# Mus musculus Kntc1 (Kinetochore-associated protein 1) [Q8C3Y4]

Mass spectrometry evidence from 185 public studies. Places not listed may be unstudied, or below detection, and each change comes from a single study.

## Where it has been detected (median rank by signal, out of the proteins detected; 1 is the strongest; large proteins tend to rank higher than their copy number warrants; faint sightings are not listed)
  MH22a cells — #200 of 6300 (1 study)
  N9 microglia — #290 of 6300 (1 study)
  B cells — #330 of 7500 (1 study)
  B16-F10 cells — #340 of 7400 (1 study)
  ML-1 cells — #460 of 7000 (1 study)
  B16 cells — #490 of 5600 (1 study)
  NSC-34 cells — #550 of 6300 (1 study)
  embryo head — #780 of 7400 (1 study)
  mini-oocytes — #880 of 6000 (1 study)
  Th17 cells — #980 of 6000 (1 study)
  MII oocytes — #940 of 5200 (3 studies, 860 to 1000)
  late 2-cell embryo — #1000 of 5200 (2 studies, 970 to 1100)
  late 1-cell embryo — #1100 of 5200 (2 studies, 980 to 1200)
  lymph node T cells — #1300 of 7000 (1 study)
  germinal vesicle oocytes — #990 of 3800 (2 studies, 860 to 1100)
  cortical astrocytes — #1400 of 6500 (1 study)
  reticulocytes — #760 of 2000 (1 study)
  bone marrow-derived macrophages — #1400 of 6300 (5 studies, 960 to 2800)
  somites — #1500 of 7500 (1 study)
  full-grown oocytes — #990 of 3200 (2 studies, 580 to 1400)
  embryo — #1300 of 5400 (2 studies, 780 to 1800)
  spinal cord neural stem cells — #1400 of 5400 (1 study)
  Th2 cells — #1600 of 7200 (2 studies, 1000 to 2100)
  anterior presomitic mesoderm — #1600 of 7500 (1 study)
  LLC cells — #1500 of 5500 (1 study)
  oocytes — #1200 of 3600 (4 studies, 910 to 2000)
  1-cell embryo — #930 of 2000 (2 studies, 790 to 1100)
  posterior presomitic mesoderm — #1800 of 7400 (1 study)
  gastruloids — #1500 of 5000 (1 study)
  metaphase II oocytes — #840 of 1600 (1 study)
  activated splenocytes — #1500 of 5000 (1 study)
  2-cell embryo — #930 of 1800 (2 studies, 830 to 1000)
  spermatocytes — #1900 of 7000 (1 study)
  4-cell embryo — #1000 of 2000 (3 studies, 770 to 1300)
  8-cell embryo — #980 of 1900 (4 studies, 820 to 1100)
  colon epithelial cells — #1800 of 6200 (2 studies, 1400 to 2200)
  round spermatids — #1800 of 6100 (2 studies, 1300 to 2300)
  cytotoxic T cells — #1900 of 6600 (5 studies, 1600 to 2400)
  spermatogonia — #2100 of 7300 (1 study)
  MutuDC cells — #2000 of 6400 (1 study)
  retinal progenitor cells — #1800 of 4700 (1 study)
  AML cells — #1900 of 5600 (1 study)
  head — #2000 of 5800 (1 study)
  embryonic fibroblasts — #2100 of 6500 (15 studies, middle half 1500 to 2500)
  embryonic stem cells — #1900 of 5100 (20 studies, middle half 1500 to 2600)
  γδT17 cells — #2100 of 6100 (1 study)
  neocortex — #1900 of 5100 (1 study)
  blood progenitor cells — #2500 of 8300 (1 study)
  E0771 cells — #2100 of 6000 (1 study)
  NIH-3T3 cells — #2000 of 4900 (5 studies, 1200 to 2800)
  C2C12 cells — #2200 of 6100 (2 studies, 1500 to 2900)
  bone marrow neutrophils — #1900 of 4200 (1 study)
  CD8+ T cells — #2400 of 6800 (7 studies, 450 to 3400)
  testis — #2400 of 6600 (6 studies, 350 to 6600)
  T-cell blasts — #2000 of 4100 (1 study)
  RAW264.7 cells (Mus musculus with Streptococcus suis) — #1600 of 2800 (1 study)
  CLU177 cells — #2000 of 4100 (1 study)
  CD4+ T cells — #2600 of 7100 (5 studies, 1600 to 4900)
  pluripotent stem cells — #2700 of 7000 (1 study)
  bone marrow — #2800 of 7600 (2 studies, 2200 to 3400)
  pre-B cells — #1800 of 3100 (1 study)
  bEnd.3 cells — #2400 of 5300 (2 studies, 2000 to 2800)
  IMG microglial cells — #3000 of 7700 (2 studies, 3000 to 3100)
  Pfa1 cells — #2200 of 4100 (1 study)
  spleen — #3200 of 7900 (6 studies, 700 to 4900)
  mIMCD-3 cells — #2500 of 5100 (2 studies, 2400 to 2700)
  Ba/F3 cells — #2600 of 5300 (2 studies, 2600 to 2700)
  Hepa 1-6 cells — #3200 of 7800 (1 study)
  MIN6 cells — #3300 of 8300 (1 study)
  lung adenocarcinoma cells — #2800 of 5500 (1 study)
  immortalized macrophages — #2600 of 4900 (1 study)
  blastocyst — #2700 of 5100 (2 studies, 2500 to 2800)
  bone marrow inflammatory monocytes — #3100 of 6700 (1 study)
  T cells — #3200 of 6800 (2 studies, 3100 to 3200)
  bone marrow pro/pre-B cells — #2500 of 4200 (1 study)
  RAW264.7 cells — #2900 of 5300 (3 studies, 2600 to 4000)
  MEF cells — #2900 of 5100 (1 study)
  muscle stem cells — #3300 of 6900 (1 study)
  fibroblasts — #3200 of 6400 (2 studies, 3100 to 3400)
  tenocytes — #3200 of 6200 (1 study)
  cortical GFP-negative cells — #2600 of 3900 (2 studies, 2000 to 3200)
  kidney medullary cells — #2700 of 4200 (1 study)
  hematopoietic progenitor cells — #3500 of 6600 (1 study)
  lung neutrophils — #2800 of 4200 (1 study)
  bone marrow monocytes — #2900 of 4200 (1 study)
  blood myeloid cells — #3600 of 6000 (1 study)
  cardiac outflow tract — #3700 of 6200 (1 study)
  spinal cord stem cell cultures — #3300 of 4900 (1 study)
  striatum — #4200 of 7800 (1 study)
  BMA3.1A7 cells — #3500 of 5500 (1 study)
  immortalized bone marrow-derived macrophages — #3400 of 5100 (3 studies, 2200 to 3900)
  femur — #3800 of 6200 (1 study)
  CGR8 cells — #3800 of 6000 (1 study)
  BV-2 cells — #4100 of 7100 (2 studies, 3600 to 4700)
  preosteoclasts — #3700 of 5600 (1 study)
  activated B cells — #4400 of 7800 (2 studies, 3400 to 5400)
  pancreatic cancer cells — #4200 of 7100 (1 study)
  forearm bone — #4100 of 6400 (1 study)
  cancer-associated fibroblasts — #3800 of 5500 (1 study)
  LM3 cells — #4000 of 5800 (1 study)
  thymus — #4700 of 7900 (2 studies, 4000 to 5400)
  hepatoma cells — #5000 of 8600 (1 study)
  large intestine — #4800 of 7300 (1 study)
  stomach — #4900 of 7100 (1 study)
  ovary — #5200 of 7900 (1 study)
  visceral adipose tissue — #5800 of 8700 (1 study)

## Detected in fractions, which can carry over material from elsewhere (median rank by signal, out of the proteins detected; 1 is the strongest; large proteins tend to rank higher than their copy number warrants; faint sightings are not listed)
  M1 myeloid leukemia cells, cell surface — #150 of 990 (1 study)
  embryonic stem cells, mitotic chromosomes — #430 of 3100 (1 study)
  SCLC cells, extracellular vesicles — #580 of 2300 (1 study)
  MH-S cells, extracellular vesicles — #840 of 4300 (1 study)
  cerebellum, synaptic membranes — #810 of 3000 (1 study)
  embryonic stem cells, nucleus — #960 of 4200 (1 study)
  stem cells, chromatin — #1100 of 4600 (1 study)
  pluripotent stem cells, chromatin — #1400 of 5600 (1 study)
  bone marrow, cytoplasm — #1700 of 7300 (1 study)

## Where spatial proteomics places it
  cytosol — E14TG2a cells

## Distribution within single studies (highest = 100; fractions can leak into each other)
  1-cell embryo 100, 4-cell embryo 92, metaphase II oocytes 85, germinal vesicle oocytes 82, down to morula 12
  MII oocytes 100, late 2-cell embryo 90, 8-cell embryo 85, 4-cell embryo 84, down to blastocyst 35
  bone marrow 100, spleen 84, stomach 43, large intestine 39
  fractions of neural stem cells: cytosol 100, whole 51, nucleus 11
  fractions of 4T1 cells: small extracellular vesicles 100, large extracellular vesicles 50, blebbisomes 39, 2800 g pellet 32

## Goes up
  CD19+ B cells sorted from lymph nodes of adult C57BL/6 mice; LPS and IL-4 (24 h) vs naive: quantified only in LPS + IL-4 (n=3)
  B cells purified from lymph nodes of adult C57BL/6 mice; anti-CD40 (40 h) vs naive: quantified only in CD40 (n=3)
  B cells purified from lymph nodes of adult C57BL/6 mice; anti-CD40 + IL-4 (40 h) vs naive: quantified only in CD40 + IL-4 (n=3)
  B cells purified from lymph nodes of adult C57BL/6 mice; anti-IgM (40 h) vs naive: quantified only in IgM (n=3)
  B cells purified from lymph nodes of adult C57BL/6 mice; anti-IgM + anti-CD40 (40 h) vs naive: quantified only in IgM + CD40 (n=3); this study has 2 more such comparisons
  CD8+ T cells from wild-type mice; CD3/CD28 stimulation for 48 h vs not stimulated, Foxk1 knockout: quantified only in KO 48 h (n=4)
  EpCAM+ colonic epithelial cells sorted from distal colon of C57BL/6 mice; wild-type C. rodentium-attached cells (6 dpi) vs uninfected: 1.8x (n=3)
  EpCAM+ colonic epithelial cells sorted from distal colon of C57BL/6 mice; CRM12 C. rodentium-attached cells (6 dpi) vs uninfected: 1.6x (n=3)
  mouse E14 embryonic stem cells; mTOR inhibitor (48 h) vs untreated: 1.5x (n=3)
  immortalized bone-marrow-derived macrophages from mice; extracellular lipid IVa vs extracellular Kdo2-lipid A (1 ng/mL, 24 h): 2.8x (n=3)
  mouse kidney medullary (KM) cells; ethanol vs untreated, in wild-type cells: 2.1x (n=3)

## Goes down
  splenic B cells from Cd23-cre mice activated for 24 h on CD40L-expressing feeder cells with IL-4; Eif4a1 knockout vs wild type: 7.2x (n=3)
  splenic follicular B cells from mice, sorted and activated in culture with anti-IgM and IL-4 for 24 h; Myc knockout vs control: 2.8x (n=3)
  primary B cells from mouse lymph nodes, activated in culture; rapamycin vs no rapamycin, both with anti-IgM + anti-CD40 + IL-4: 5.8x (n=3)
  mouse Ba/F3 cells expressing FLT3-ITD with the insertion in the juxtamembrane domain; quizartinib (24 h) vs untreated: 3.1x (n=4)
  blastocysts from C57BL/6J female x PWK/PhJ male mice, cultured in vitro from 8-cell embryos vs full-grown oocytes of C57BL/6J female mice; blastocyst vs full-grown oocyte: 12x (n=2)
  EpCAM+ colonic epithelial cells sorted from distal colon of C57BL/6 mice; C. rodentium-attached vs non-attached cells, wild-type infection at 6 dpi: 1.7x (n=3)
  EpCAM+ colonic epithelial cells sorted from distal colon of C57BL/6 mice; C. rodentium-attached vs non-attached cells, CRM12 infection at 6 dpi: 1.5x (n=3)
  cultured mouse cells with mutant ZNG1 vs cultured mouse cells with wild-type ZNG1; ZNG1 mutant vs wild type, both with Beng50: 1.8x (n=4)
  mouse embryonic fibroblasts and early iPSC colonies during reprogramming with Yamanaka factors; CYLD-deficient vs wild-type, day 3 of reprogramming: 1.8x (n=3)
  mouse embryonic stem cell-derived gastruloids; 48 h vs 0 h: 1.6x (n=3)
  mouse embryonic stem cell-derived gastruloids; 72 h vs 0 h: 1.5x (n=3)
  mouse Hepa1-6 hepatoma cells; 6-AN/Cys@ZIF-8 (24 h) vs untreated: 1.5x (n=4)
  immortalized bone-marrow-derived macrophages from mice; extracellular Kdo2-lipid A (1 ng/mL, 24 h) vs untreated: 2.3x (n=3)
  mouse embryonic fibroblast (MEF) cells; osmotic stress (sucrose 450 mosm/L, 24 h) vs control medium, both Bpgm knockdown: 1.6x (n=5)
  mouse MH22a hepatoma cells; tirapazamine-resistant subline (kept in 5 µM tirapazamine) vs parental line: 1.5x (n=3)
  oocyte-like cells (mini-oocytes) induced in culture from mouse embryonic stem cells vs fully grown oocytes collected from ovaries of mice; 4F mini-oocytes (day 21) vs in vivo fully grown oocytes: 1.9x (n=3)
  oocyte-like cells (mini-oocytes) induced in culture from mouse embryonic stem cells vs fully grown oocytes collected from ovaries of mice; 8F mini-oocytes (day 21) vs in vivo fully grown oocytes: 2.1x (n=3)
  neocortex lysate of CD-1 mice; E15.5 vs E14: 2x (n=3)
  phagosomes isolated from RAW264.7 mouse macrophages; IFN-γ activation vs resting: 8.4x (n=3)
  spleen of C57BL/6J mice; 4 weeks vs 1 week of age: 2.1x (n=10)
  spleen of C57BL/6J mice; 8 weeks vs 4 weeks of age: 1.9x (n=10)
  splenic B cells from adult C57BL/6J mice; fluvastatin pre-treatment vs none, both LPS + IL-4 in normal medium: 2.4x (n=4)
  splenic B cells from adult C57BL/6J mice; fluvastatin pre-treatment vs none, both LPS + IL-4 in cholesterol-free medium: 7x (n=4)

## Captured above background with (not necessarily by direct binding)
  mitotic lysate pellet of metaphase-arrested mouse E14Tg2a embryonic stem cells; flow-sorted mitotic chromosomes vs mitotic lysate pellet: 5.2x (n=3)
  streptavidin pull-downs of biotinylated proteins from mouse im-PSC-C2 pancreatic fibroblasts; BirA*-GIT1 proximity labelling vs BirA* alone: quantified only in GIT1 bait (n=3)
  streptavidin pull-downs of biotinylated proteins from mouse im-PSC-C2 pancreatic fibroblasts; BirA*-LPP proximity labelling vs BirA* alone: quantified only in LPP bait (n=3)

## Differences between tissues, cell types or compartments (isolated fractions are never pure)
  Mus musculus; GFP-positive interneurons vs GFP-negative cells, both sham: 2x higher (n=6)
  mouse neural stem cells; nucleus vs whole cell input: 4.6x lower (n=4)
  mouse neural stem cells; nucleus vs cytosol: 9.4x lower (n=4)
  Mus musculus T-cell blasts; TIS vs parental cell lysate: 1.8x lower (n=3)
  Mus musculus T-cell blasts; exosomes vs parental cell lysate: 9.2x lower (n=3)
  Mus musculus T-cell blasts; TIS vs parental cell lysate: 7.2x lower (n=3)